# Proteins released into the culture medium by untreated human ankle osteochondral explants [1-224 of 448]

Plugs of full-thickness articular cartilage with the underlying bone were cut from the talus of normal ankle joints of adult organ donors and kept in culture for three weeks with no injury, cytokines or drug. Medium collected over the culture period was pooled and analysed, so the list reflects what cartilage and bone cells secrete or shed into the surrounding fluid.

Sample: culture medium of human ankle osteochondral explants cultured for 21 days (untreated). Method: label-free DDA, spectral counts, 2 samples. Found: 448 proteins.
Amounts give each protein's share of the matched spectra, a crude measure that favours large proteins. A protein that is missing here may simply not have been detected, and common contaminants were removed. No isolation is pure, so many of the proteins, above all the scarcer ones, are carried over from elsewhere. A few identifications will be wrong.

| gene | accession | protein | amount (ppm) | annotated in |
| --- | --- | --- | --- | --- |
| FN1 | P02751 | Fibronectin | 68000 | secreted and extracellular space |
| COMP | P49747 | Cartilage oligomeric matrix protein | 37000 | secreted and extracellular space |
| ACAN | P16112 | Aggrecan core protein | 30000 | secreted and extracellular space |
| COL1A1 | P02452 | Collagen alpha-1(I) chain | 27000 | secreted and extracellular space |
| COL6A3 | P12111 | Collagen alpha-3(VI) chain | 24000 | secreted and extracellular space |
| COL1A2 | P08123 | Collagen alpha-2(I) chain | 23000 | secreted and extracellular space |
| MMP3 | P08254 | Stromelysin-1 | 19000 | secreted and extracellular space |
| CILP | O75339 | Cartilage intermediate layer protein 1 | 17000 | secreted and extracellular space |
| COL2A1 | P02458 | Collagen alpha-1(II) chain | 16000 | secreted and extracellular space |
| LUM | P51884 | Lumican | 14000 | secreted and extracellular space |
| HSPG2 | P98160 | Basement membrane-specific heparan sulfate proteoglycan core protein | 13000 | secreted and extracellular space |
| SPARC | P09486 | SPARC | 12000 | secreted and extracellular space |
| FBN1 | P35555 | Fibrillin-1 | 11000 | secreted and extracellular space |
| VIM | P08670 | Vimentin | 11000 | cytoplasm and cytoskeleton |
| COL12A1 | Q99715 | Collagen alpha-1(XII) chain | 11000 | secreted and extracellular space |
| COL6A1 | P12109 | Collagen alpha-1(VI) chain | 11000 | secreted and extracellular space |
| TGFBI | Q15582 | Transforming growth factor-beta-induced protein ig-h3 | 10000 | secreted and extracellular space |
| CFH | P08603 | Complement factor H | 8100 | secreted |
| PRELP | P51888 | Prolargin | 7900 | secreted and extracellular space |
| THBS1 | P07996 | Thrombospondin-1 | 7800 | secreted and cell surface |
| MMP1 | P03956 | Interstitial collagenase | 7800 | secreted and extracellular space |
| CHI3L1 | P36222 | Chitinase-3-like protein 1 | 7300 | secreted and extracellular space |
| ACTB | P60709 | Actin, cytoplasmic 1 | 6800 | cytoplasm and cytoskeleton |
| COL3A1 | P02461 | Collagen alpha-1(III) chain | 6800 | secreted and extracellular space |
| DCN | P07585 | Decorin | 6700 | secreted and extracellular space |
| FLNA | P21333 | Filamin-A | 6300 | cytoplasm and cell cortex |
| LMNA | P02545 | Prelamin-A/C | 6300 | nucleus and nucleoplasm |
| PCOLCE | Q15113 | Procollagen C-endopeptidase enhancer 1 | 6000 | secreted |
| CSPG4 | Q6UVK1 | Chondroitin sulfate proteoglycan 4 | 5700 | cell membrane and apical cell membrane |
| FMOD | Q06828 | Fibromodulin | 5600 | secreted and extracellular space |
| LAMC1 | P11047 | Laminin subunit gamma-1 | 5600 | secreted and extracellular space |
| HAPLN1 | P10915 | Hyaluronan and proteoglycan link protein 1 | 5400 | secreted and extracellular space |
| COL6A2 | P12110 | Collagen alpha-2(VI) chain | 5300 | secreted and extracellular space |
| CLU | P10909 | Clusterin | 5300 | secreted and cytoplasm |
| MMP2 | P08253 | 72 kDa type IV collagenase | 5300 | secreted and extracellular space |
| AEBP1 | Q8IUX7 | Adipocyte enhancer-binding protein 1 | 5100 | secreted and cytoplasm |
| NUCB1 | Q02818 | Nucleobindin-1 | 5100 | Golgi and cytoplasm |
| POSTN | Q15063 | Periostin | 4900 | Golgi and secreted |
| LTBP1 | Q14766 | Latent-transforming growth factor beta-binding protein 1 | 4800 | secreted and extracellular space |
| ANG | P03950 | Angiogenin | 4800 | secreted and nucleus |
| GSN | P06396 | Gelsolin | 4600 | cytoplasm and cytoskeleton |
| FSTL1 | Q12841 | Follistatin-related protein 1 | 4600 | secreted |
| LYZ | P61626 | Lysozyme C | 4400 | secreted |
| ANXA2 | P07355 | Annexin A2 | 4400 | secreted and extracellular space |
| CHAD | O15335 | Chondroadherin | 4100 | secreted and extracellular space |
| LTBP2 | Q14767 | Latent-transforming growth factor beta-binding protein 2 | 4100 | secreted and extracellular space |
| CHRDL2 | Q6WN34 | Chordin-like protein 2 | 4100 | secreted and cytoplasm |
| LAMA4 | Q16363 | Laminin subunit alpha-4 | 3900 | secreted and extracellular space |
| IGFBP5 | P24593 | Insulin-like growth factor-binding protein 5 | 3900 | secreted and cytoplasm |
| SERPINA3 | P01011 | Alpha-1-antichymotrypsin | 3800 | secreted |
| H4C1 | P62805 | Histone H4 | 3800 | nucleus and chromosome |
| IGFBP7 | Q16270 | Insulin-like growth factor-binding protein 7 | 3800 | secreted |
| PLEC | Q15149 | Plectin | 3800 | cytoplasm and cytoskeleton |
| LAMB1 | P07942 | Laminin subunit beta-1 | 3800 | secreted and extracellular space |
| VCL | P18206 | Vinculin | 3700 | cell membrane and cell junction |
| ACTN4 | O43707 | Alpha-actinin-4 | 3700 | nucleus and cytoplasm |
| VWF | P04275 | von Willebrand factor | 3700 | secreted and extracellular space |
| COL11A1 | P12107 | Collagen alpha-1(XI) chain | 3700 | secreted and extracellular space |
| VCAN | P13611 | Versican core protein | 3600 | secreted and extracellular space |
| IGFBP4 | P22692 | Insulin-like growth factor-binding protein 4 | 3600 | secreted |
| TIMP1 | P01033 | Metalloproteinase inhibitor 1 | 3500 | secreted |
| SPP1 | P10451 | Osteopontin | 3500 | secreted |
| C1S | P09871 | Complement C1s subcomponent | 3400 | secreted and cell surface |
| PPIB | P23284 | Peptidyl-prolyl cis-trans isomerase B | 3400 | virion and endoplasmic reticulum |
| BGN | P21810 | Biglycan | 3400 | secreted and extracellular space |
| MSN | P26038 | Moesin | 3400 | cell membrane and cytoplasm |
| SERPINE2 | P07093 | Glia-derived nexin | 3300 | secreted and extracellular space |
| SERPINF1 | P36955 | Pigment epithelium-derived factor | 3300 | secreted and melanosome |
| C3 | P01024 | Complement C3 | 3300 | secreted and cell surface |
| THBS2 | P35442 | Thrombospondin-2 | 3300 |  |
| CTSD | P07339 | Cathepsin D | 3300 | lysosome and melanosome |
| RNASE4 | P34096 | Ribonuclease 4 | 3200 | secreted |
| TPM4 | P67936 | Tropomyosin alpha-4 chain | 3200 | cytoplasm and cytoskeleton |
| PSAP | P07602 | Prosaposin | 3100 | lysosome and secreted |
| SOD3 | P08294 | Extracellular superoxide dismutase [Cu-Zn] | 3100 | secreted and extracellular space |
| TNFRSF11B | O00300 | Tumor necrosis factor receptor superfamily member 11B | 3100 | secreted |
| C1R | P00736 | Complement C1r subcomponent | 3100 | secreted and cell surface |
| OGN | P20774 | Mimecan | 3000 | secreted and extracellular space |
| CILP2 | Q8IUL8 | Cartilage intermediate layer protein 2 | 3000 | secreted and extracellular space |
| PRG4 | Q92954 | Proteoglycan 4 | 2900 | secreted |
| ECRG4 | Q9H1Z8 | Augurin | 2900 | secreted and cytoplasm |
| TNC | P24821 | Tenascin | 2900 | secreted and extracellular space |
| EMILIN1 | Q9Y6C2 | EMILIN-1 | 2900 | secreted and extracellular space |
| CHI3L2 | Q15782 | Chitinase-3-like protein 2 | 2700 | secreted |
| ENPP2 | Q13822 | Autotaxin | 2600 | secreted |
| COL5A1 | P20908 | Collagen alpha-1(V) chain | 2600 | secreted and extracellular space |
| TPI1 | P60174 | Triosephosphate isomerase | 2600 | cytoplasm |
| XYLT1 | Q86Y38 | Xylosyltransferase 1 | 2500 | Golgi and secreted |
| IGFBP3 | P17936 | Insulin-like growth factor-binding protein 3 | 2500 | secreted and nucleus |
| ENO1 | P06733 | Alpha-enolase | 2500 | cytoplasm and cell membrane |
| FLNB | O75369 | Filamin-B | 2500 | cytoplasm and cell cortex |
| FNDC1 | Q4ZHG4 | Fibronectin type III domain-containing protein 1 | 2500 | secreted |
| QSOX1 | O00391 | Sulfhydryl oxidase 1 | 2400 | Golgi and secreted |
| NID1 | P14543 | Nidogen-1 | 2400 | secreted and extracellular space |
| AHNAK | Q09666 | Neuroblast differentiation-associated protein AHNAK | 2400 | nucleus |
| YWHAZ | P63104 | 14-3-3 protein zeta/delta | 2300 | cytoplasm and melanosome |
| ALDOA | P04075 | Fructose-bisphosphate aldolase A | 2300 | cytoplasm and myofibril |
| CLEC11A | Q9Y240 | C-type lectin domain family 11 member A | 2300 | cytoplasm and secreted |
| B2M | P61769 | Beta-2-microglobulin | 2300 | secreted and cell surface |
| LGALS3BP | Q08380 | Galectin-3-binding protein | 2200 | secreted and extracellular space |
| SERPING1 | P05155 | Plasma protease C1 inhibitor | 2200 | secreted |
| HTRA1 | Q92743 | Serine protease HTRA1 | 2200 | cell membrane and secreted |
| CLSTN1 | O94985 | Calsyntenin-1 | 2100 | postsynaptic cell membrane and endoplasmic reticulum |
| OLFML3 | Q9NRN5 | Olfactomedin-like protein 3 | 2100 | secreted |
| PLA2G2A | P14555 | Phospholipase A2, membrane associated | 2100 | secreted and cell membrane |
| CTSB | P07858 | Cathepsin B | 2100 | lysosome and melanosome |
| RNASE1 | P07998 | Ribonuclease pancreatic | 2100 | secreted |
| PRDX1 | Q06830 | Peroxiredoxin-1 | 2100 | cytoplasm and melanosome |
| PKM | P14618 | Pyruvate kinase PKM | 2100 | cytoplasm and nucleus |
| PDIA3 | P30101 | Protein disulfide-isomerase A3 | 2000 | endoplasmic reticulum and melanosome |
| MATN3 | O15232 | Matrilin-3 | 2000 | secreted |
| HSP90AA1 | P07900 | Heat shock protein HSP 90-alpha | 2000 | nucleus and cytoplasm |
| LGALS1 | P09382 | Galectin-1 | 1900 | secreted and extracellular space |
| MEPE | Q9NQ76 | Matrix extracellular phosphoglycoprotein | 1900 | secreted and extracellular space |
| CST3 | P01034 | Cystatin-C | 1900 | secreted |
| PCOLCE2 | Q9UKZ9 | Procollagen C-endopeptidase enhancer 2 | 1900 | secreted |
| MYH1 | P12882 | Myosin-1 | 1900 | cytoplasm and myofibril |
| LRP1 | Q07954 | Prolow-density lipoprotein receptor-related protein 1 | 1900 | cell membrane and membrane |
| CALD1 | Q05682 | Caldesmon | 1900 | cytoplasm and cytoskeleton |
| GOLM1 | Q8NBJ4 | Golgi membrane protein 1 | 1900 | Golgi |
| LDHA | P00338 | L-lactate dehydrogenase A chain | 1800 | cytoplasm |
| OLFML2B | Q68BL8 | Olfactomedin-like protein 2B | 1800 | secreted |
| COL11A2 | P13942 | Collagen alpha-2(XI) chain | 1800 | secreted and extracellular space |
| FGFBP2 | Q9BYJ0 | Fibroblast growth factor-binding protein 2 | 1800 | secreted and extracellular space |
| CFB | P00751 | Complement factor B | 1800 | secreted and cell surface |
| YWHAE | P62258 | 14-3-3 protein epsilon | 1800 | nucleus and cytoplasm |
| HSPA8 | P11142 | Heat shock cognate 71 kDa protein | 1800 | cytoplasm and melanosome |
| APOD | P05090 | Apolipoprotein D | 1700 | secreted |
| COL5A2 | P05997 | Collagen alpha-2(V) chain | 1700 | secreted and extracellular space |
| NPC2 | P61916 | NPC intracellular cholesterol transporter 2 | 1700 | secreted and endoplasmic reticulum |
| H2BC5 | P58876 | Histone H2B type 1-D | 1700 | nucleus and chromosome |
| TMSB4X | P62328 | Thymosin beta-4 | 1700 | cytoplasm and cytoskeleton |
| P4HB | P07237 | Protein disulfide-isomerase | 1700 | endoplasmic reticulum and melanosome |
| MYH9 | P35579 | Myosin-9 | 1600 | cytoplasm and cytoskeleton |
| APOE | P02649 | Apolipoprotein E | 1600 | secreted and extracellular space |
| PLIN1 | O60240 | Perilipin-1 | 1600 | endoplasmic reticulum and lipid droplet |
| YWHAG | P61981 | 14-3-3 protein gamma | 1600 | cytoplasm and cytosol |
| SDF4 | Q9BRK5 | 45 kDa calcium-binding protein | 1600 | Golgi and cytoplasm |
| PPIA | P62937 | Peptidyl-prolyl cis-trans isomerase A | 1600 | cytoplasm and secreted |
| ECM1 | Q16610 | Extracellular matrix protein 1 | 1600 | secreted and extracellular space |
| CPE | P16870 | Carboxypeptidase E | 1600 | cytoplasmic vesicle and secretory vesicle |
| PTGDS | P41222 | Prostaglandin-H2 D-isomerase | 1600 | rough endoplasmic reticulum and nucleus |
| SMOC1 | Q9H4F8 | SPARC-related modular calcium-binding protein 1 | 1600 | secreted and extracellular space |
| CALM1 | P0DP23 | Calmodulin-1 | 1600 | cytoplasm and cytoskeleton |
| CDH11 | P55287 | Cadherin-11 | 1500 | cell membrane |
| FBLN1 | P23142 | Fibulin-1 | 1500 | secreted and extracellular space |
| COL18A1 | P39060 | Collagen alpha-1(XVIII) chain | 1500 | secreted and extracellular space |
| TIMP2 | P16035 | Metalloproteinase inhibitor 2 | 1500 | secreted |
| SERPINE1 | P05121 | Plasminogen activator inhibitor 1 | 1500 | secreted |
| NUCB2 | P80303 | Nucleobindin-2 | 1400 | Golgi and membrane |
| HSPA5 | P11021 | Endoplasmic reticulum chaperone BiP | 1400 | endoplasmic reticulum and melanosome |
| GPI | P06744 | Glucose-6-phosphate isomerase | 1300 | cytoplasm and secreted |
| GPC1 | P35052 | Glypican-1 | 1300 | cell membrane and endosome |
| HEXB | P07686 | Beta-hexosaminidase subunit beta | 1300 | lysosome and cytoplasmic vesicle |
| PTX3 | P26022 | Pentraxin-related protein PTX3 | 1300 | secreted |
| COL4A2 | P08572 | Collagen alpha-2(IV) chain | 1300 | secreted and extracellular space |
| SERPINA5 | P05154 | Plasma serine protease inhibitor | 1300 | secreted and extracellular space |
| TAGLN | Q01995 | Transgelin | 1300 | cytoplasm |
| MXRA8 | Q9BRK3 | Matrix remodeling-associated protein 8 | 1300 | cell membrane and cell junction |
| PFN1 | P07737 | Profilin-1 | 1300 | cytoplasm and cytoskeleton |
| MFGE8 | Q08431 | Lactadherin | 1300 | membrane and secreted |
| CD109 | Q6YHK3 | CD109 antigen | 1300 | cell membrane |
| EEF2 | P13639 | Elongation factor 2 | 1200 | cytoplasm and nucleus |
| TALDO1 | P37837 | Transaldolase | 1200 | nucleus and cytoplasm |
| PLOD1 | Q02809 | Procollagen-lysine,2-oxoglutarate 5-dioxygenase 1 | 1200 | rough endoplasmic reticulum membrane |
| THBS4 | P35443 | Thrombospondin-4 | 1200 | endoplasmic reticulum and sarcoplasmic reticulum |
| PLS3 | P13797 | Plastin-3 | 1200 | cytoplasm |
| PGK1 | P00558 | Phosphoglycerate kinase 1 | 1200 | cytoplasm and cytosol |
| ABI3BP | Q7Z7G0 | Target of Nesh-SH3 | 1200 | secreted |
| ANGPTL2 | Q9UKU9 | Angiopoietin-related protein 2 | 1200 | secreted |
| CCN2 | P29279 | CCN family member 2 | 1200 | secreted and extracellular space |
| IGFBP2 | P18065 | Insulin-like growth factor-binding protein 2 | 1200 | secreted |
| FABP5 | Q01469 | Fatty acid-binding protein 5 | 1200 | cytoplasm and nucleus |
| DKK3 | Q9UBP4 | Dickkopf-related protein 3 | 1200 | secreted |
| EFEMP2 | O95967 | EGF-containing fibulin-like extracellular matrix protein 2 | 1200 | secreted and extracellular space |
| ACTA1 | P68133 | Actin, alpha skeletal muscle | 1200 | cytoplasm and cytoskeleton |
| GRN | P28799 | Progranulin | 1100 | secreted and lysosome |
| PGAM1 | P18669 | Phosphoglycerate mutase 1 | 1100 |  |
| AGRN | O00468 | Agrin | 1100 | secreted and extracellular space |
| TUBA1B | P68363 | Tubulin alpha-1B chain | 1100 | cytoplasm and cytoskeleton |
| HNRNPA2B1 | P22626 | Heterogeneous nuclear ribonucleoproteins A2/B1 | 1100 | nucleus and nucleoplasm |
| CLEC3A | O75596 | C-type lectin domain family 3 member A | 1100 | secreted |
| GAPDH | P04406 | Glyceraldehyde-3-phosphate dehydrogenase | 1100 | cytoplasm and cytosol |
| PEBP1 | P30086 | Phosphatidylethanolamine-binding protein 1 | 1100 | cytoplasm |
| ANXA1 | P04083 | Annexin A1 | 1100 | nucleus and cytoplasm |
| H2AC7 | P20671 | Histone H2A type 1-D | 1100 | nucleus and chromosome |
| MIA | Q16674 | Melanoma-derived growth regulatory protein | 1100 | secreted |
| IL6R | P08887 | Interleukin-6 receptor subunit alpha | 1100 | cell membrane and secreted |
| ANXA6 | P08133 | Annexin A6 | 1000 | cytoplasm and melanosome |
| SLPI | P03973 | Antileukoproteinase | 1000 | secreted |
| PARK7 | Q99497 | Parkinson disease protein 7 | 1000 | cell membrane and cytoplasm |
| MARCKS | P29966 | Myristoylated alanine-rich C-kinase substrate | 1000 | cell membrane and cytoplasm |
| ISLR | O14498 | Immunoglobulin superfamily containing leucine-rich repeat protein | 1000 | secreted |
| EEF1A1 | P68104 | Elongation factor 1-alpha 1 | 1000 | cytoplasm and nucleus |
| TAGLN2 | P37802 | Transgelin-2 | 1000 |  |
| HEXA | P06865 | Beta-hexosaminidase subunit alpha | 1000 | lysosome |
| CA2 | P00918 | Carbonic anhydrase 2 | 1000 | cytoplasm and cell membrane |
| MYL6 | P60660 | Myosin light polypeptide 6 | 1000 |  |
| FRZB | Q92765 | Secreted frizzled-related protein 3 | 1000 | secreted |
| SCRG1 | O75711 | Scrapie-responsive protein 1 | 1000 | secreted |
| OMD | Q99983 | Osteomodulin | 1000 | secreted and extracellular space |
| FABP4 | P15090 | Fatty acid-binding protein, adipocyte | 1000 | cytoplasm and nucleus |
| CYTL1 | Q9NRR1 | Cytokine-like protein 1 | 1000 | secreted |
| H1-4 | P10412 | Histone H1.4 | 1000 | nucleus and chromosome |
| PRDX2 | P32119 | Peroxiredoxin-2 | 1000 | cytoplasm |
| ADH1B | P00325 | All-trans-retinol dehydrogenase [NAD(+)] ADH1B | 940 | cytoplasm |
| SERPINI1 | Q99574 | Neuroserpin | 940 | secreted and cytoplasmic vesicle |
| TKT | P29401 | Transketolase | 940 |  |
| LCP1 | P13796 | Plastin-2 | 930 | cytoplasm and cytoskeleton |
| SPTAN1 | Q13813 | Spectrin alpha chain, non-erythrocytic 1 | 930 | cytoplasm and cytoskeleton |
| CDH15 | P55291 | Cadherin-15 | 930 | cell membrane |
| SEMA7A | O75326 | Semaphorin-7A | 930 | cell membrane |
| HLA-C | P10321 | HLA class I histocompatibility antigen, C alpha chain | 930 | cell membrane and endoplasmic reticulum |
| CTSZ | Q9UBR2 | Cathepsin Z | 930 | lysosome |
| HSPB1 | P04792 | Heat shock protein beta-1 | 920 | cytoplasm and nucleus |
| COL15A1 | P39059 | Collagen alpha-1(XV) chain | 920 | secreted and extracellular space |
| TPM3 | P06753 | Tropomyosin alpha-3 chain | 920 | cytoplasm and cytoskeleton |
| TGFB1 | P01137 | Transforming growth factor beta-1 proprotein | 910 | secreted and extracellular space |
| CA1 | P00915 | Carbonic anhydrase 1 | 910 | cytoplasm |
| ACTN1 | P12814 | Alpha-actinin-1 | 840 | cytoplasm and cytoskeleton |
| PLIN4 | Q96Q06 | Perilipin-4 | 840 | cell membrane and cytoplasm |
| VCP | P55072 | Transitional endoplasmic reticulum ATPase | 830 | cytoplasm and cytosol |
| NID2 | Q14112 | Nidogen-2 | 830 | secreted and extracellular space |
| PROS1 | P07225 | Vitamin K-dependent protein S | 830 | secreted |

Extracellular matrix proteins lead the list: fibronectin, cartilage oligomeric matrix protein, aggrecan, type I and VI collagens, with the metalloproteinases MMP3 (stromelysin-1) and MMP1 (interstitial collagenase) also prominent. Type I collagen comes mainly from bone, while aggrecan, COMP and CILP come from cartilage, so the medium pools both tissues. Its proteins cannot be assigned to either tissue with certainty.